APOD Apolipoprotein D in Homo sapiens (entries 1 to 235 of 471)

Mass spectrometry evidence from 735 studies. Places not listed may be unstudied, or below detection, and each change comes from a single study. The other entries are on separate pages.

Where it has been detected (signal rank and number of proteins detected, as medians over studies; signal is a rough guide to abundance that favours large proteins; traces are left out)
- municipal wastewater influent (microbial community with Homo sapiens) [#27 of 9000 (1 study)]
- urine [#17 of 700 (16 studies, middle half 7 to 28)]
- NP/inner annulus fibrosus [#29 of 990 (1 study)]
- cerebrospinal fluid [#26 of 680 (34 studies, middle half 14 to 56)]
- inner annulus fibrosus [#39 of 970 (1 study)]
- lymph node perfusate [#62 of 1500 (1 study)]
- seroma fluid [#25 of 210 (1 study)]
- nucleus pulposus [#37 of 450 (2 studies, 29 to 45)]
- kidney stone [#37 of 400 (1 study)]
- mural thrombus [#78 of 1700 (1 study)]
- aortic valve [#120 of 3800 (1 study)]
- aqueous humor [#54 of 700 (7 studies, 26 to 100)]
- carotid artery [#100 of 2200 (1 study)]
- IVF culture medium [#21 of 88 (1 study)]
- feces [#58 of 610 (1 study)]
- skull [#160 of 4200 (2 studies, 97 to 210)]
- sural nerve [#74 of 920 (1 study)]
- trigeminal ganglion [#120 of 2300 (1 study)]
- temporal artery [#160 of 4200 (1 study)]
- follicular fluid [#62 of 590 (2 studies, 51 to 74)]
- outer annulus fibrosus [#100 of 1500 (1 study)]
- articular cartilage deep zone [#29 of 99 (1 study)]
- intracranial artery [#60 of 420 (1 study)]
- tear fluid [#130 of 2100 (8 studies, middle half 120 to 250)]
- surgical drain fluid [#120 of 1700 (1 study)]
- occipital artery [#200 of 4200 (1 study)]
- articular cartilage middle zone [#34 of 110 (1 study)]
- drain fluid [#130 of 1500 (1 study)]
- blood [#100 of 950 (3 studies, 92 to 400)]
- adrenal gland [#270 of 6300 (3 studies, 160 to 520)]
- kidney tubules [#240 of 5000 (1 study)]
- 3D intestinal model [#120 of 1100 (1 study)]
- blood serum [#64 of 310 (36 studies, middle half 53 to 79)]
- vertebra [#280 of 5700 (1 study)]
- blood plasma [#68 of 320 (77 studies, middle half 55 to 80)]
- femoral artery [#230 of 3600 (1 study)]
- cerebrospinal fluid (Homo sapiens with Streptococcus pneumoniae) [#50 of 160 (1 study)]
- synovial membrane [#330 of 7000 (1 study)]
- gingival crevicular fluid (Homo sapiens with microbial community) [#200 of 2500 (1 study)]
- platelet-rich fibrin [#55 of 180 (1 study)]
- carotid atherosclerotic plaque [#230 of 3000 (2 studies, 50 to 410)]
- wound fluid [#110 of 750 (1 study)]
- brainstem [#270 of 4000 (1 study)]
- urinary bladder [#300 of 4600 (1 study)]
- motor cortex [#240 of 3000 (1 study)]
- skull bone marrow [#290 of 4300 (1 study)]
- vertebra bone marrow [#330 of 5400 (1 study)]
- olfactory mucosa [#260 of 3300 (1 study)]
- blood plasma (Homo sapiens with Severe acute respiratory syndrome coronavirus 2) [#79 of 290 (1 study)]
- glioblastoma [#290 of 3600 (5 studies, 200 to 4900)]
- synovial fluid [#98 of 400 (2 studies, 79 to 120)]
- VCaP cells [#410 of 6300 (2 studies, 42 to 770)]
- stratum corneum [#300 of 3500 (1 study)]
- 3D intestinal model (Homo sapiens with Entamoeba histolytica) [#180 of 1200 (1 study)]
- pelvis bone marrow [#380 of 5500 (1 study)]
- nasal secretions [#200 of 1400 (1 study)]
- ocular surface [#220 of 1600 (1 study)]
- meninges [#310 of 2800 (2 studies, 130 to 490)]
- breast [#280 of 2300 (6 studies, 91 to 630)]
- pelvis [#440 of 5400 (1 study)]
- exhaled breath condensate [#99 of 270 (1 study)]
- bile duct [#410 of 4600 (1 study)]
- sonicate fluid [#260 of 1900 (2 studies, 120 to 400)]
- saliva (microbial community with Homo sapiens) [#230 of 1400 (1 study)]
- cord blood plasma [#75 of 150 (1 study)]
- chorionic villus [#160 of 680 (1 study)]
- temporal cortex [#430 of 4800 (2 studies, 360 to 500)]
- vitreous humor [#160 of 600 (4 studies, 30 to 250)]
- substantia nigra [#370 of 3200 (4 studies, 250 to 490)]
- feces (microbial community with Homo sapiens) [#150 of 500 (4 studies, 82 to 510)]
- ECRF24 cells [#380 of 3300 (1 study)]
- glomerulus [#320 of 2300 (2 studies, 100 to 530)]
- myocardium [#360 of 2800 (1 study)]
- subcutaneous adipose tissue [#380 of 3100 (4 studies, 270 to 720)]
- epithelium overlying fibroblastic foci [#340 of 2500 (1 study)]
- intervertebral disc [#260 of 1400 (1 study)]
- hair shaft [#150 of 440 (1 study)]
- articular cartilage [#440 of 3800 (2 studies, 70 to 820)]
- cartilage [#180 of 620 (1 study)]
- uterine fluid [#360 of 2400 (1 study)]
- medulla oblongata [#410 of 2900 (1 study)]
- temporal lobe [#460 of 3800 (1 study)]
- sweat [#230 of 920 (2 studies)]
- intestine [#360 of 2200 (1 study)]
- stool [#150 of 370 (1 study)]
- CHP-212 cells [#340 of 1900 (1 study)]
- frontal cortex [#490 of 3900 (4 studies, 400 to 1400)]
- high-grade glioma [#530 of 4600 (1 study)]
- mammary gland [#240 of 950 (1 study)]
- vertebral bone marrow [#220 of 760 (1 study)]
- left atrium [#580 of 5300 (1 study)]
- bronchoalveolar lavage fluid (Homo sapiens with Severe acute respiratory syndrome coronavirus 2) [#220 of 720 (1 study)]
- brain [#550 of 4500 (4 studies, 360 to 1000)]
- melanoma [#700 of 7300 (3 studies, 390 to 1100)]
- breast milk [#180 of 460 (1 study)]
- parietal cortex [#510 of 3700 (1 study)]
- mitral valve [#370 of 1900 (2 studies, 160 to 570)]
- dermal interstitial fluid [#310 of 1300 (1 study)]
- skeletal muscle fibers [#390 of 2000 (6 studies, 150 to 1100)]
- amniotic fluid cells [#360 of 1800 (3 studies, 49 to 1200)]
- pleura [#650 of 5500 (1 study)]
- lens capsule [#230 of 680 (2 studies, 200 to 250)]
- small airway [#450 of 2600 (1 study)]
- visceral adipose tissue [#420 of 2300 (3 studies, 410 to 620)]
- sensorimotor cortex [#500 of 3200 (1 study)]
- gingival crevicular fluid [#260 of 880 (1 study)]
- muscle-tendon tissue [#480 of 3000 (1 study)]
- inner limiting membrane [#230 of 670 (1 study)]
- skin [#380 of 1900 (14 studies, middle half 180 to 420)]
- alveoli [#330 of 1400 (1 study)]
- pancreatic tumor [#650 of 5100 (4 studies, 460 to 1200)]
- thrombus [#380 of 1800 (2 studies, 270 to 500)]
- liver metastasis [#770 of 7000 (1 study)]
- cultured adipocytes [#730 of 6000 (1 study)]
- exhaled breath condensate (Homo sapiens with Mycobacterium tuberculosis) [#150 of 240 (1 study)]
- medulloblastoma [#870 of 7700 (2 studies, 810 to 930)]
- diffuse intrinsic pontine glioma cells [#610 of 3800 (1 study)]
- sputum [#270 of 740 (4 studies, 96 to 390)]
- infrarenal aorta [#480 of 2300 (1 study)]
- amygdala [#420 of 1700 (1 study)]
- olfactory bulb [#560 of 3000 (2 studies, 380 to 730)]
- lung adenocarcinoma [#700 of 4800 (2 studies, 460 to 940)]
- head and neck squamous cell carcinoma tumor [#980 of 9200 (1 study)]
- stool microbiome (microbial community with Homo sapiens) [#280 of 720 (1 study)]
- epiretinal membrane [#360 of 1200 (1 study)]
- medulloblastoma tumor [#970 of 8300 (1 study)]
- thoracic aorta [#880 of 6800 (1 study)]
- soleus muscle [#640 of 3600 (1 study)]
- middle temporal gyrus [#610 of 3200 (1 study)]
- lung [#670 of 3900 (8 studies, middle half 480 to 770)]
- white matter [#550 of 2600 (5 studies, 180 to 1300)]
- seminal vesicle [#460 of 1800 (1 study)]
- placenta [#490 of 2000 (2 studies, 420 to 550)]
- breast tumor [#670 of 3700 (6 studies, 210 to 1200)]
- hippocampus [#730 of 4100 (4 studies, 380 to 2800)]
- right atrium [#820 of 5200 (2 studies, 750 to 900)]
- tubulointerstitium [#420 of 1300 (1 study)]
- anterior lens capsule [#870 of 5500 (1 study)]
- occipital cortex [#740 of 3800 (1 study)]
- rectal cancer [#760 of 4000 (1 study)]
- liver [#840 of 4700 (20 studies, middle half 660 to 1200)]
- SK-MEL-28 cells [#1000 of 7000 (2 studies, 880 to 1200)]
- pancreatic tumor stroma [#540 of 1900 (1 study)]
- kidney cortex [#860 of 4600 (2 studies, 760 to 960)]
- lung tumor [#1000 of 6600 (3 studies, 910 to 1300)]
- honeycomb cyst airway [#760 of 3500 (1 study)]
- melanoma tumor [#670 of 2700 (1 study)]
- thyroid [#590 of 2000 (2 studies, 460 to 720)]
- tear fluid and conjunctival cells [#440 of 1100 (1 study)]
- chorionic villi [#450 of 1100 (2 studies, 280 to 620)]
- T47D cells [#810 of 3700 (4 studies, 590 to 2000)]
- bile [#610 of 2000 (2 studies, 360 to 850)]
- saliva [#380 of 780 (6 studies, 270 to 520)]
- dermis [#580 of 1800 (2 studies, 290 to 860)]
- articular chondrocytes [#1200 of 7200 (1 study)]
- amnion [#640 of 2100 (1 study)]
- cartilage chondrocytes [#780 of 3100 (1 study)]
- pancreatic stroma [#630 of 2000 (1 study)]
- kidney tubulointerstitium [#1200 of 6800 (1 study)]
- dorsolateral prefrontal cortex [#760 of 2800 (1 study)]
- NCI-H660 cells [#1400 of 9500 (1 study)]
- semen [#390 of 720 (1 study)]
- dentate gyrus [#1000 of 4900 (1 study)]
- hepatocytes [#880 of 3500 (7 studies, 560 to 1600)]
- craniopharyngioma [#900 of 3600 (1 study)]
- kidney [#830 of 3100 (8 studies, middle half 420 to 1000)]
- prefrontal cortex [#1400 of 8500 (1 study)]
- cardiac microtissues [#800 of 2800 (1 study)]
- right ventricle myocardium [#780 of 2600 (1 study)]
- abdominal aorta [#380 of 600 (1 study)]
- red blood cells [#470 of 930 (1 study)]
- bronchoalveolar lavage fluid [#670 of 1800 (5 studies, 190 to 960)]
- dermal fibroblasts [#1200 of 5800 (4 studies, 760 to 5000)]
- HCC1937 cells [#1000 of 4100 (1 study)]
- lymph node [#710 of 2000 (1 study)]
- left ventricle myocardium [#670 of 1700 (2 studies, 520 to 820)]
- cerebral cortex [#1200 of 5500 (5 studies, 300 to 1500)]
- 3D bone model [#930 of 3300 (1 study)]
- ovarian tumor [#1400 of 7300 (3 studies, 1300 to 2000)]
- tonsil [#760 of 2200 (1 study)]
- colon submucosa/wall [#900 of 3000 (1 study)]
- primary hepatocytes [#1200 of 4900 (3 studies, 700 to 1800)]
- sperm [#1100 of 4500 (6 studies, 360 to 1500)]
- fibroblastic foci [#740 of 2000 (2 studies)]
- left ventricle [#1200 of 5000 (5 studies, 580 to 1800)]
- brown adipocytes [#930 of 3100 (1 study)]
- ovary [#1000 of 3600 (2 studies, 540 to 1500)]
- left atrial appendage [#790 of 2200 (1 study)]
- cerebellar cortex [#660 of 1500 (1 study)]
- T cells [#940 of 3000 (3 studies, 600 to 990)]
- intervertebral disc (Homo sapiens with Mycobacterium tuberculosis) [#660 of 1400 (1 study)]
- appendix [#800 of 2000 (1 study)]
- hematopoietic stem cells [#1000 of 3500 (1 study)]
- skin dermal-epidermal junction [#540 of 920 (1 study)]
- nasal epithelium ALI culture [#1200 of 4300 (1 study)]
- heart [#1200 of 4200 (3 studies, 890 to 1700)]
- cerebellum [#1100 of 3700 (5 studies, 650 to 1500)]
- transplanted colon organoids [#1300 of 4700 (1 study)]
- nasal epithelium ALI culture (Homo sapiens with Severe acute respiratory syndrome coronavirus 2) [#1200 of 4300 (1 study)]
- type 1 skeletal muscle fibers [#840 of 1900 (1 study)]
- thyroid gland [#1200 of 4100 (2 studies, 970 to 1500)]
- glomeruli [#780 of 1600 (3 studies, 270 to 1100)]
- naive B cells [#840 of 1800 (1 study)]
- meningioma [#640 of 1100 (1 study)]
- interventricular septum [#1500 of 5400 (1 study)]
- anus [#1000 of 2600 (1 study)]
- activated CD4+ T cells [#1200 of 3400 (1 study)]
- colon [#1300 of 4300 (6 studies, 690 to 2200)]
- skeletal muscle [#1000 of 2400 (13 studies, middle half 900 to 1100)]
- esophagus [#1600 of 5800 (3 studies, 1200 to 1700)]
- prostate [#1000 of 2500 (3 studies, 830 to 2200)]
- SK-MEL-2 cells [#1700 of 6600 (1 study)]
- Purkinje cells [#1200 of 3400 (1 study)]
- CD8+ T cells [#960 of 2100 (1 study)]
- skin tumor [#1700 of 6500 (1 study)]
- mature scar [#790 of 1400 (1 study)]
- heart left ventricle [#1800 of 6800 (2 studies, 1600 to 1900)]
- ileum [#1300 of 3500 (1 study)]
- pancreatic neuroendocrine neoplasm [#1800 of 7000 (1 study)]
- tumor interstitial fluid [#1100 of 2200 (1 study)]
- microglia [#1900 of 7200 (1 study)]
- colorectal tumor [#1600 of 5100 (4 studies, 1300 to 3000)]
- mobilized peripheral blood CD34+ cells [#2100 of 8300 (1 study)]
- metastatic pancreatic ductal adenocarcinoma tumor [#1900 of 7000 (1 study)]
- granulosa cells [#1700 of 5700 (1 study)]
- nasal mucosa [#1400 of 4000 (1 study)]
- blood neutrophils [#1300 of 2800 (3 studies, 490 to 1700)]
- iPSC-derived macrophages [#2000 of 7200 (2 studies, 1800 to 2300)]
- prostate tumor orthograft (Homo sapiens with Mus musculus) [#1300 of 3000 (1 study)]
- LNCaP cells [#1500 of 4000 (3 studies, 660 to 3300)]
- induced regulatory T cells [#1400 of 3500 (1 study)]
- placental villi (Homo sapiens with Zika virus) [#1400 of 3200 (1 study)]
- decidua [#1100 of 1900 (1 study)]
- lung alveoli [#1000 of 1700 (1 study)]
- lung airway cells [#990 of 1500 (1 study)]